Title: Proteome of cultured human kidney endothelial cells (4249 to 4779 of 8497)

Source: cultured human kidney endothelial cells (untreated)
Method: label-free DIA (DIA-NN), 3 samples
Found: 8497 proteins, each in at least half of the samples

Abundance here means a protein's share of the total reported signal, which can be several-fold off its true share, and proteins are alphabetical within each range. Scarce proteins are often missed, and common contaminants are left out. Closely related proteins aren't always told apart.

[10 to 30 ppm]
AACS, Acetoacetyl-CoA synthetase
AAMP, Angio-associated migratory cell protein
AARS2, Alanine--tRNA ligase, mitochondrial
ABCB6, ATP-binding cassette sub-family B member 6
ABCD1, ATP-binding cassette sub-family D member 1
ACOT8, Acyl-coenzyme A thioesterase 8
ACSF3, Malonate--CoA ligase ACSF3, mitochondrial
ADGRG6, Adhesion G-protein coupled receptor G6
AGTPBP1, Cytosolic carboxypeptidase 1
AKAP13, A-kinase anchor protein 13
AKAP17A, A-kinase anchor protein 17A
ALDH1A3, Retinaldehyde dehydrogenase 3
ALG11, GDP-Man:Man(3)GlcNAc(2)-PP-Dol alpha-1,2-mannosyltransferase
ALG6, Dolichyl pyrophosphate Man9GlcNAc2 alpha-1,3-glucosyltransferase
ALG8, Dolichyl pyrophosphate Glc1Man9GlcNAc2 alpha-1,3-glucosyltransferase
ALG9, Alpha-1,2-mannosyltransferase ALG9
ALKBH5, RNA demethylase ALKBH5
AMN1, Protein AMN1 homolog
ANAPC1, Anaphase-promoting complex subunit 1
ANAPC5, Anaphase-promoting complex subunit 5
ANKHD1, Ankyrin repeat and KH domain-containing protein 1
ANKRD50, Ankyrin repeat domain-containing protein 50
AP5M1, AP-5 complex subunit mu-1
APAF1, Apoptotic protease-activating factor 1
ARFGEF2, Brefeldin A-inhibited guanine nucleotide-exchange protein 2
ARHGEF28, Rho guanine nucleotide exchange factor 28
ARHGEF6, Rho guanine nucleotide exchange factor 6
ARMCX2, Armadillo repeat-containing X-linked protein 2
ARRDC1, Arrestin domain-containing protein 1
ASAP1, Arf-GAP with SH3 domain, ANK repeat and PH domain-containing protein 1
ATE1, Arginyl-tRNA--protein transferase 1
ATF7IP, Activating transcription factor 7-interacting protein 1
ATG101, Autophagy-related protein 101
ATP2B1, Plasma membrane calcium-transporting ATPase 1
ATP2C1, Calcium-transporting ATPase type 2C member 1
ATP6V0A2, V-type proton ATPase 116 kDa subunit a 2
ATP8B1, Phospholipid-transporting ATPase IC
ATPAF2, ATP synthase mitochondrial F1 complex assembly factor 2
ATRAID, All-trans retinoic acid-induced differentiation factor
ATRN, Attractin
ATRX, Transcriptional regulator ATRX
B3GNT2, N-acetyllactosaminide beta-1,3-N-acetylglucosaminyltransferase 2
B4GAT1, Beta-1,4-glucuronyltransferase 1
BAG4, BAG family molecular chaperone regulator 4
BLOC1S1, Biogenesis of lysosome-related organelles complex 1 subunit 1
BRAP, BRCA1-associated protein
BRD3, Bromodomain-containing protein 3
BSCL2, Seipin
BTD, Biotinidase
BUD13, BUD13 homolog
C14orf119, Uncharacterized protein C14orf119
C17orf75, Protein Njmu-R1
C19orf25, UPF0449 protein C19orf25
C1D, Nuclear nucleic acid-binding protein C1D
C1orf50, Uncharacterized protein C1orf50
C8orf33, UPF0488 protein C8orf33
CALHM5, Calcium homeostasis modulator protein 5
CAMK2B/CAMK2G, Calcium/calmodulin-dependent protein kinase type II subunit beta
CAMKK2, Calcium/calmodulin-dependent protein kinase kinase 2
CAMLG, Guided entry of tail-anchored proteins factor CAMLG
CANT1, Soluble calcium-activated nucleotidase 1
CASK, Peripheral plasma membrane protein CASK
CASKIN2, Caskin-2
CBLL1, E3 ubiquitin-protein ligase Hakai
CCDC43, Coiled-coil domain-containing protein 43
CCDC71, Coiled-coil domain-containing protein 71
CCDC71L, Coiled-coil domain-containing protein 71L
CCDC90B, Coiled-coil domain-containing protein 90B, mitochondrial
CCDC92, Coiled-coil domain-containing protein 92
CCNYL1, Cyclin-Y-like protein 1
CD34, Hematopoietic progenitor cell antigen CD34
CD68, Macrosialin
CDC16, Cell division cycle protein 16 homolog
CDC34, Ubiquitin-conjugating enzyme E2 R1
CDC40, Pre-mRNA-processing factor 17
CDC42EP4, Cdc42 effector protein 4
CDCP1, CUB domain-containing protein 1
CDKN2AIP, CDKN2A-interacting protein
CDR2L, Cerebellar degeneration-related protein 2-like
CEP112, Centrosomal protein of 112 kDa
CEP170B, Centrosomal protein of 170 kDa protein B
CHCHD6, MICOS complex subunit MIC25
CHKB, Choline/ethanolamine kinase
CHMP7, Charged multivesicular body protein 7
CHURC1, Protein Churchill
CLCN3, H(+)/Cl(-) exchange transporter 3
CMC2, COX assembly mitochondrial protein 2 homolog
CNOT7, CCR4-NOT transcription complex subunit 7
COG4, Conserved oligomeric Golgi complex subunit 4
COG5, Conserved oligomeric Golgi complex subunit 5
COG6, Conserved oligomeric Golgi complex subunit 6
COIL, Coilin
COL5A2, Collagen alpha-2(V) chain
COX19, Cytochrome c oxidase assembly protein COX19
CRNKL1, Crooked neck-like protein 1
CROT, Peroxisomal carnitine O-octanoyltransferase
CTSS, Cathepsin S
CTU2, Cytoplasmic tRNA 2-thiolation protein 2
CWC15, Spliceosome-associated protein CWC15 homolog
CWC27, Spliceosome-associated protein CWC27 homolog
CXorf38, Uncharacterized protein CXorf38
CYP20A1, Cytochrome P450 20A1
DAPK1, Death-associated protein kinase 1
DDHD2, Triacylglycerol hydrolase DDHD2
DDX20, Probable ATP-dependent RNA helicase DDX20
DDX28, Probable ATP-dependent RNA helicase DDX28
DENND3, DENN domain-containing protein 3
DGLUCY, D-glutamate cyclase, mitochondrial
DHPS, Deoxyhypusine synthase
DHRS4L2/DHRS4, Dehydrogenase/reductase SDR family member 4-like 2
DHRSX, Polyprenol dehydrogenase
DHX16, Pre-mRNA-splicing factor ATP-dependent RNA helicase DHX16
DHX29, ATP-dependent RNA helicase DHX29
DHX40, Probable ATP-dependent RNA helicase DHX40
DHX57, Putative ATP-dependent RNA helicase DHX57
DIP2B, Disco-interacting protein 2 homolog B
DIPK2A, Divergent protein kinase domain 2A
DLGAP5, Disks large-associated protein 5
DNAJB12, DnaJ homolog subfamily B member 12
DNAJC17, DnaJ homolog subfamily C member 17
DPAGT1, UDP-N-acetylglucosamine--dolichyl-phosphate N-acetylglucosaminephosphotransferase
DTNBP1, Dysbindin
DYRK1A, Dual specificity tyrosine-phosphorylation-regulated kinase 1A
EDEM3, ER degradation-enhancing alpha-mannosidase-like protein 3
EIF1AD, Probable RNA-binding protein EIF1AD
EIF2AK4, eIF-2-alpha kinase GCN2
ELP2, Elongator complex protein 2
EMCN, Endomucin
EP400, E1A-binding protein p400
EPM2AIP1, EPM2A-interacting protein 1
ERAL1, GTPase Era, mitochondrial
ERF, ETS domain-containing transcription factor ERF
ERG28, Ergosterol biosynthetic protein 28 homolog
ERLEC1, Endoplasmic reticulum lectin 1
ETFDH, Electron transfer flavoprotein-ubiquinone oxidoreductase, mitochondrial
EVI5, Ecotropic viral integration site 5 protein homolog
EXD2, Exonuclease 3'-5' domain-containing protein 2
EXOSC2, Exosome complex component RRP4
EXOSC5, Exosome complex component RRP46
EXT2, Exostosin-2
F8A1, 40-kDa huntingtin-associated protein
FAM124B, Protein FAM124B
FAM171A2, Protein FAM171A2
FAM174B, Membrane protein FAM174B
FAM32A, Protein FAM32A
FAM91A1, Protein FAM91A1
FARP1, FERM, ARHGEF and pleckstrin domain-containing protein 1
FAS, Tumor necrosis factor receptor superfamily member 6
FBXO44, F-box only protein 44
FCF1, rRNA-processing protein FCF1 homolog
FCHO2, F-BAR domain only protein 2
FDFT1, Squalene synthase
FILIP1, Filamin-A-interacting protein 1
FITM2, Acyl-coenzyme A diphosphatase FITM2
FLT1, Vascular endothelial growth factor receptor 1
FNBP1, Formin-binding protein 1
FNTB, Protein farnesyltransferase subunit beta
FOXK2, Forkhead box protein K2
FPGT, Fucose-1-phosphate guanylyltransferase
GALM, Galactose mutarotase
GALT, Galactose-1-phosphate uridylyltransferase
GATAD2B, Transcriptional repressor p66-beta
GATB, Glutamyl-tRNA(Gln) amidotransferase subunit B, mitochondrial
GDE1, Glycerophosphodiester phosphodiesterase 1
GEMIN4, Gem-associated protein 4
GFER, FAD-linked sulfhydryl oxidase ALR
GGNBP2, Gametogenetin-binding protein 2
GGT1, Glutathione hydrolase 1 proenzyme
GIMAP5, GTPase IMAP family member 5
GLMN, Glomulin
GLT8D1, Glycosyltransferase 8 domain-containing protein 1
GNG10, Guanine nucleotide-binding protein G(I)/G(S)/G(O) subunit gamma-10
GOLGA5, Golgin subfamily A member 5
GOLGA7, Golgin subfamily A member 7
GPALPP1, GPALPP motifs-containing protein 1
GPSM1, G-protein-signaling modulator 1
GRAP, GRB2-related adapter protein
GSKIP, GSK3B-interacting protein
GTF2B, Transcription initiation factor IIB
GTF2E1, General transcription factor IIE subunit 1
GTF2H2/GTF2H2C, General transcription factor IIH subunit 2
GTF2H3, General transcription factor IIH subunit 3
GTF3C2, General transcription factor 3C polypeptide 2
HABP4, Intracellular hyaluronan-binding protein 4
HIVEP2, Transcription factor HIVEP2
HLA-E, HLA class I histocompatibility antigen, alpha chain E
HMG20A, High mobility group protein 20A
HMGN1, Non-histone chromosomal protein HMG-14
HPF1, Histone PARylation factor 1
HPS6, BLOC-2 complex member HPS6
HSF1, Heat shock factor protein 1
HTATIP2, Protein HTATIP2
HTATSF1, 17S U2 SnRNP complex component HTATSF1
HYCC1, Hyccin
IFITM3, Interferon-induced transmembrane protein 3
IGF2, Insulin-like growth factor 2
INTS2, Integrator complex subunit 2
INTS9, Integrator complex subunit 9
IRAK4, Interleukin-1 receptor-associated kinase 4
ISCU, Iron-sulfur cluster assembly enzyme ISCU
ISY1, Pre-mRNA-splicing factor ISY1 homolog
ITCH, E3 ubiquitin-protein ligase Itchy homolog
KATNAL1, Katanin p60 ATPase-containing subunit A-like 1
KDM2A, Lysine-specific demethylase 2A
KDM4B, Lysine-specific demethylase 4B
KIAA1671, Uncharacterized protein KIAA1671
KIN, DNA/RNA-binding protein KIN17
KIRREL1, Kin of IRRE-like protein 1
KLC4, Kinesin light chain 4
KLHL13, Kelch-like protein 13
LACTB2, Endoribonuclease LACTB2
LAGE3, EKC/KEOPS complex subunit LAGE3
LEO1, RNA polymerase-associated protein LEO1
LHFPL2, LHFPL tetraspan subfamily member 2 protein
LIG1, DNA ligase 1
LIG3, DNA ligase 3
LIMD1, LIM domain-containing protein 1
LIMK2, LIM domain kinase 2
LIX1L, LIX1-like protein
LPCAT4, Lysophospholipid acyltransferase LPCAT4
LPIN1, Phosphatidate phosphatase LPIN1
LRRC8D, Volume-regulated anion channel subunit LRRC8D
LTV1, Protein LTV1 homolog
LYRM2, LYR motif-containing protein 2
LYRM4, LYR motif-containing protein 4
LYRM7, Complex III assembly factor LYRM7
LYSMD2, LysM and putative peptidoglycan-binding domain-containing protein 2
MAD2L1, Mitotic spindle assembly checkpoint protein MAD2A
MAEA, E3 ubiquitin-protein transferase MAEA
MAGI1, Membrane-associated guanylate kinase, WW and PDZ domain-containing protein 1
MAN1A2, Mannosyl-oligosaccharide 1,2-alpha-mannosidase IB
MAN1B1, Endoplasmic reticulum mannosyl-oligosaccharide 1,2-alpha-mannosidase
MAN2A2, Alpha-mannosidase 2x
MAP2, Microtubule-associated protein 2
MAP3K11, Mitogen-activated protein kinase kinase kinase 11
MB21D2, Nucleotidyltransferase MB21D2
MBLAC2, Acyl-coenzyme A thioesterase MBLAC2
MBNL2, Muscleblind-like protein 2
MCAT, Malonyl-CoA-acyl carrier protein transacylase, mitochondrial
MCC, Colorectal mutant cancer protein
MCM3AP, Germinal-center associated nuclear protein
MDP1, Magnesium-dependent phosphatase 1
MEA1, Male-enhanced antigen 1
MECP2, Methyl-CpG-binding protein 2
MECR, Enoyl-[acyl-carrier-protein] reductase, mitochondrial
MED1, Mediator of RNA polymerase II transcription subunit 1
MED17, Mediator of RNA polymerase II transcription subunit 17
MED18, Mediator of RNA polymerase II transcription subunit 18
MED24, Mediator of RNA polymerase II transcription subunit 24
MED25, Mediator of RNA polymerase II transcription subunit 25
MED29, Mediator of RNA polymerase II transcription subunit 29
MED30, Mediator of RNA polymerase II transcription subunit 30
METAP2, Methionine aminopeptidase 2
METTL16, RNA N(6)-adenosine-methyltransferase METTL16
METTL3, N(6)-adenosine-methyltransferase catalytic subunit METTL3
MICU1, Calcium uptake protein 1, mitochondrial
MINDY3, Ubiquitin carboxyl-terminal hydrolase MINDY-3
MMAB, Corrinoid adenosyltransferase MMAB
MMTAG2, Multiple myeloma tumor-associated protein 2
MORC2, ATPase MORC2
MORC3, MORC family CW-type zinc finger protein 3
MPHOSPH6, M-phase phosphoprotein 6
MPV17, Mitochondrial inner membrane protein Mpv17
MRPL32, Large ribosomal subunit protein bL32m
MRPS21, Small ribosomal subunit protein bS21m
MSRA, Mitochondrial peptide methionine sulfoxide reductase
MTFR1L, Mitochondrial fission regulator 1-like
MTG1, Mitochondrial ribosome-associated GTPase 1
MTSS1, Protein MTSS 1
MYL6B, Myosin light chain 6B
MYO10, Unconventional myosin-X
MYO18A, Unconventional myosin-XVIIIa
MZT2B/MZT2A, Mitotic-spindle organizing protein 2B
NAA30, N-alpha-acetyltransferase 30
NAA40, N-alpha-acetyltransferase 40
NARS2, Asparaginyl-tRNA synthetase
NBEAL2, Neurobeachin-like protein 2
NCS1, Neuronal calcium sensor 1
NDE1, Nuclear distribution protein nudE homolog 1
NEDD4, E3 ubiquitin-protein ligase NEDD4
NEGR1, Neuronal growth regulator 1
NEU1, Sialidase-1
NFKB2, Nuclear factor NF-kappa-B p100 subunit
NFRKB, Nuclear factor related to kappa-B-binding protein
NFYC, Nuclear transcription factor Y subunit gamma
NGDN, Neuroguidin
NIP7, 60S ribosome subunit biogenesis protein NIP7 homolog
NIPBL, Nipped-B-like protein
NKIRAS2, NF-kappa-B inhibitor-interacting Ras-like protein 2
NKRF, NF-kappa-B-repressing factor
NLE1, Notchless protein homolog 1
NLRX1, NLR family member X1
NOMO2, BOS complex subunit NOMO2
NOP9, Nucleolar protein 9
NRBF2, Nuclear receptor-binding factor 2
NRF1, Nuclear respiratory factor 1
NSUN4, 5-cytosine rRNA methyltransferase NSUN4
NT5C3B, 7-methylguanosine phosphate-specific 5'-nucleotidase
NT5DC1, 5'-nucleotidase domain-containing protein 1
NUDT16L1, Tudor-interacting repair regulator protein
NUMBL, Numb-like protein
NXT2/NXT1, NTF2-related export protein 2
OAS2, 2'-5'-oligoadenylate synthase 2
OCRL, Inositol polyphosphate 5-phosphatase OCRL
OSBPL5, Oxysterol-binding protein-related protein 5
OTUD4, OTU domain-containing protein 4
OTULIN, Ubiquitin thioesterase otulin
OXSM, 3-oxoacyl-[acyl-carrier-protein] synthase, mitochondrial
PACSIN3, Protein kinase C and casein kinase substrate in neurons protein 3
PALD1, Paladin
PALM, Paralemmin-1
PANK4, 4'-phosphopantetheine phosphatase
PARP14, Protein mono-ADP-ribosyltransferase PARP14
PATL1, Protein PAT1 homolog 1
PC, Pyruvate carboxylase, mitochondrial
PCBD2, Pterin-4-alpha-carbinolamine dehydratase 2
PCDHGA12/PCDHGC3/PCDHGB4/…, Protocadherin gamma-A12
PDE6D, Retinal rod rhodopsin-sensitive cGMP 3',5'-cyclic phosphodiesterase subunit delta
PDXP, Chronophin
PEX13, Peroxisomal membrane protein PEX13
PEX19, Peroxisomal biogenesis factor 19
PEX5, Peroxisomal targeting signal 1 receptor
PGAP6, Post-GPI attachment to proteins factor 6
PHF14, PHD finger protein 14
PHLDB2, Pleckstrin homology-like domain family B member 2
PHRF1, PHD and RING finger domain-containing protein 1
PIGG, GPI ethanolamine phosphate transferase 2, catalytic subunit
PIK3CA, Phosphatidylinositol 4,5-bisphosphate 3-kinase catalytic subunit alpha isoform
PIP5K1C, Phosphatidylinositol 4-phosphate 5-kinase type-1 gamma
PITPNC1, Cytoplasmic phosphatidylinositol transfer protein 1
PKHD1L1, Fibrocystin-L
PLAU, Urokinase-type plasminogen activator
PLCG2, 1-phosphatidylinositol 4,5-bisphosphate phosphodiesterase gamma-2
PLEKHF1, Pleckstrin homology domain-containing family F member 1
PLGRKT, Plasminogen receptor (KT)
PLSCR1, Phospholipid scramblase 1
PNISR, Arginine/serine-rich protein PNISR
PNPLA2, Patatin-like phospholipase domain-containing protein 2
POGZ, Pogo transposable element with ZNF domain
POLR1F, DNA-directed RNA polymerase I subunit RPA43
POLR2M, DNA-directed RNA polymerase II subunit GRINL1A
POLR3E, DNA-directed RNA polymerase III subunit RPC5
POMP, Proteasome maturation protein
POP4, Ribonuclease P protein subunit p29
POP7, Ribonuclease P protein subunit p20
PPIL2, RING-type E3 ubiquitin-protein ligase PPIL2
PPP1R16B, Protein phosphatase 1 regulatory inhibitor subunit 16B
PPP2R1B, Serine/threonine-protein phosphatase 2A 65 kDa regulatory subunit A beta isoform
PPP6R1, Serine/threonine-protein phosphatase 6 regulatory subunit 1
PRCC, Proline-rich protein PRCC
PRKAB1, 5'-AMP-activated protein kinase subunit beta-1
PTPRA, Receptor-type tyrosine-protein phosphatase alpha
PTPRK, Receptor-type tyrosine-protein phosphatase kappa
PXK, PX domain-containing protein kinase-like protein
QRSL1, Glutamyl-tRNA(Gln) amidotransferase subunit A, mitochondrial
R3HCC1, R3H and coiled-coil domain-containing protein 1
RAB23, Ras-related protein Rab-23
RAB3A, Ras-related protein Rab-3A
RAB4B, Ras-related protein Rab-4B
RABEP1, Rab GTPase-binding effector protein 1
RABEPK, Rab9 effector protein with kelch motifs
RABGAP1L, Rab GTPase-activating protein 1-like
RABGEF1, Rab5 GDP/GTP exchange factor
RAI1, Retinoic acid-induced protein 1
RALGAPA2, Ral GTPase-activating protein subunit alpha-2
RANBP9, Ran-binding protein 9
RAP2C, Ras-related protein Rap-2c
RBBP5, Retinoblastoma-binding protein 5
RBCK1, RanBP-type and C3HC4-type zinc finger-containing protein 1
RBM19, Probable RNA-binding protein 19
RBM33, RNA-binding protein 33
RBM7, RNA-binding protein 7
RBP1, Retinol-binding protein 1
RELCH, RAB11-binding protein RELCH
RELL1, RELT-like protein 1
RFC1, Replication factor C subunit 1
RFC3, Replication factor C subunit 3
RGS10, Regulator of G-protein signaling 10
RGS19, Regulator of G-protein signaling 19
RIDA, 2-iminobutanoate/2-iminopropanoate deaminase
RIOX1, Ribosomal oxygenase 1
RMC1, Regulator of MON1-CCZ1 complex
RMND1, Required for meiotic nuclear division protein 1 homolog
RNF114, E3 ubiquitin-protein ligase RNF114
RNF121, E3 ubiquitin ligase RNF121
RNF185, E3 ubiquitin-protein ligase RNF185
RNF40, E3 ubiquitin-protein ligase BRE1B
RPF1, Ribosome production factor 1
RPRD2, Regulation of nuclear pre-mRNA domain-containing protein 2
RPS6KA4, Ribosomal protein S6 kinase alpha-4
RRM2, Ribonucleoside-diphosphate reductase subunit M2
RRP7A, Ribosomal RNA-processing protein 7 homolog A
RSF1, Remodeling and spacing factor 1
SACS, Sacsin
SBF2, Myotubularin-related protein 13
SCAF1, Splicing factor, arginine/serine-rich 19
SCD5, Stearoyl-CoA desaturase 5
SCFD2, Sec1 family domain-containing protein 2
SCRN3, Secernin-3
SEC11C, Signal peptidase complex catalytic subunit SEC11C
SEC14L1, SEC14-like protein 1
SEH1L, Nucleoporin SEH1
SELENOI, Ethanolaminephosphotransferase 1
SEPHS2, Selenide, water dikinase 2
SGPL1, Sphingosine-1-phosphate lyase 1
SGTB, Small glutamine-rich tetratricopeptide repeat-containing protein beta
SHKBP1, SH3KBP1-binding protein 1
SIRT5, NAD-dependent protein deacylase sirtuin-5, mitochondrial
SLC12A4, Solute carrier family 12 member 4
SLC15A4, Solute carrier family 15 member 4
SLC25A15, Mitochondrial ornithine transporter 1
SLC25A29, Mitochondrial basic amino acids transporter
SLC27A1, Long-chain fatty acid transport protein 1
SLC35E1, Solute carrier family 35 member E1
SLC49A4, Solute carrier family 49 member 4
SLC4A2, Anion exchange protein 2
SLC66A3, Solute carrier family 66 member 3
SMARCA1, SWI/SNF-related matrix-associated actin-dependent regulator of chromatin subfamily A member 1
SMIM12, Small integral membrane protein 12
SMURF2, E3 ubiquitin-protein ligase SMURF2
SNAP47, Synaptosomal-associated protein 47
SNF8, Vacuolar-sorting protein SNF8
SNUPN, Snurportin-1
SPAST, Spastin
SPATS2, Spermatogenesis-associated serine-rich protein 2
SPG7, Mitochondrial inner membrane m-AAA protease component paraplegin
SPRYD7, SPRY domain-containing protein 7
SPTY2D1, Protein SPT2 homolog
SRBD1, S1 RNA-binding domain-containing protein 1
SRFBP1, Serum response factor-binding protein 1
SRR, Serine racemase
SS18, Protein SSXT
SSH3, Protein phosphatase Slingshot homolog 3
STAMBP, STAM-binding protein
SYNRG, Synergin gamma
SYVN1, E3 ubiquitin-protein ligase synoviolin
TACC2, Transforming acidic coiled-coil-containing protein 2
TAOK1, Serine/threonine-protein kinase TAO1
TAOK2, Serine/threonine-protein kinase TAO2
TAP2, Antigen peptide transporter 2
TBC1D17, TBC1 domain family member 17
TBC1D23, TBC1 domain family member 23
TCF4, Transcription factor 4
TFCP2, Alpha-globin transcription factor CP2
TFDP1, Transcription factor Dp-1
TFIP11, Tuftelin-interacting protein 11
TGFBRAP1, Transforming growth factor-beta receptor-associated protein 1
THOC3, THO complex subunit 3
TIMM29, Mitochondrial import inner membrane translocase subunit Tim29
TIMP1, Metalloproteinase inhibitor 1
TJAP1, Tight junction-associated protein 1
TK2, Thymidine kinase 2, mitochondrial
TLCD3A, TLC domain-containing protein 3A
TM7SF2, Delta(14)-sterol reductase TM7SF2
TMA16, Translation machinery-associated protein 16
TMED8, Protein TMED8
TMEM102, Transmembrane protein 102
TMEM104, Transmembrane protein 104
TMEM161A, Transmembrane protein 161A
TMEM179B, Transmembrane protein 179B
TMEM222, Transmembrane protein 222
TMEM41B, Transmembrane protein 41B
TMEM50A, Transmembrane protein 50A
TMEM70, Transmembrane protein 70, mitochondrial
TMF1, TATA element modulatory factor
TMTC3, Protein O-mannosyl-transferase TMTC3
TMUB1, Transmembrane and ubiquitin-like domain-containing protein 1
TNFRSF12A, Tumor necrosis factor receptor superfamily member 12A
TOE1, Target of EGR1 protein 1
TOMM20, Mitochondrial import receptor subunit TOM20 homolog
TOP2A, DNA topoisomerase 2-alpha
TOR2A, Torsin-2A
TPK1, Thiamine pyrophosphokinase 1
TPST2, Protein-tyrosine sulfotransferase 2
TRAF6, TNF receptor-associated factor 6
TRAPPC13, Trafficking protein particle complex subunit 13
TRIM16, Tripartite motif-containing protein 16
TRIM24, Transcription intermediary factor 1-alpha
TRIM65, E3 ubiquitin-protein ligase TRIM65
TRIO, Triple functional domain protein
TRMT1, tRNA (guanine(26)-N(2))-dimethyltransferase
TRMT1L, tRNA (guanine(27)-N(2))-dimethyltransferase
TRMT2A, tRNA (uracil-5-)-methyltransferase homolog A
TRNT1, CCA tRNA nucleotidyltransferase 1, mitochondrial
TSC22D1, TSC22 domain family protein 1
TSC22D3, TSC22 domain family protein 3
TSPAN15, Tetraspanin-15
TSPAN6, Tetraspanin-6
TTC19, Tetratricopeptide repeat protein 19, mitochondrial
TTC27, Tetratricopeptide repeat protein 27
TTC4, Tetratricopeptide repeat protein 4
TUBGCP3, Gamma-tubulin complex component 3
TVP23B, Golgi apparatus membrane protein TVP23 homolog B
TWSG1, Twisted gastrulation protein homolog 1
TXNRD2, Thioredoxin reductase 2, mitochondrial
UBA7, Ubiquitin-like modifier-activating enzyme 7
UBAC2, Ubiquitin-associated domain-containing protein 2
UBE2J1, Ubiquitin-conjugating enzyme E2 J1
UBQLN2, Ubiquilin-2
UCK2, Uridine-cytidine kinase 2
ULK3, Serine/threonine-protein kinase ULK3
UPP1, Uridine phosphorylase 1
UQCC2, Ubiquinol-cytochrome c reductase complex assembly factor 2
USE1, Vesicle transport protein USE1
USP19, Ubiquitin carboxyl-terminal hydrolase 19
USP32, Ubiquitin carboxyl-terminal hydrolase 32
USP4, Ubiquitin carboxyl-terminal hydrolase 4
UTP6, U3 small nucleolar RNA-associated protein 6 homolog
VCAN, Versican core protein
VHL, von Hippel-Lindau disease tumor suppressor
VPS13A, Intermembrane lipid transfer protein VPS13A
VPS37B, Vacuolar protein sorting-associated protein 37B
VPS37C, Vacuolar protein sorting-associated protein 37C
WDR11, WD repeat-containing protein 11
WDR26, WD repeat-containing protein 26
WDR3, WD repeat-containing protein 3
WDR4, tRNA (guanine-N(7)-)-methyltransferase non-catalytic subunit WDR4
WDR46, WD repeat-containing protein 46
WDR74, WD repeat-containing protein 74
WIPI2, WD repeat domain phosphoinositide-interacting protein 2
WRNIP1, ATPase WRNIP1
XPC, DNA repair protein complementing XP-C cells
YJU2, Splicing factor YJU2
YTHDC2, 3'-5' RNA helicase YTHDC2
ZC3H11A, Zinc finger CCCH domain-containing protein 11A
ZC3H18, Zinc finger CCCH domain-containing protein 18
ZC3H4, Zinc finger CCCH domain-containing protein 4
ZC3H7A, Zinc finger CCCH domain-containing protein 7A
ZMAT2, Zinc finger matrin-type protein 2
ZMYND8, MYND-type zinc finger-containing chromatin reader ZMYND8
ZNHIT2, Zinc finger HIT domain-containing protein 2